# P12863 – Triosephosphate isomerase, cytosolic in Zea mays

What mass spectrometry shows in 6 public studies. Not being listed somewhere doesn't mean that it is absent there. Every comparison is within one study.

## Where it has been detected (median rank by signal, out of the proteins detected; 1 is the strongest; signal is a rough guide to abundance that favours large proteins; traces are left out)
- root | rank 21 of 990 (3 studies, 20 to 170)
- callus | rank 52 of 1400 (1 study)
- embryo | rank 100 of 1700 (1 study)
- leaf | rank 140 of 1400 (2 studies, 81 to 210)

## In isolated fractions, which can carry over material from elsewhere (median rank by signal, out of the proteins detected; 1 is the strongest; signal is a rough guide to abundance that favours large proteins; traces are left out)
- root apoplast, apoplastic fluid | rank 21 of 1200 (1 study)
- root, soluble fraction | rank 78 of 1100 (1 study)

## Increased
- callus induced from immature embryo (one month) vs immature embryo — callus induced in culture from immature zygotic embryos of maize Tuxpeño VS-535 vs immature zygotic embryos of maize Tuxpeño VS-535 — 1.5-fold (n=3)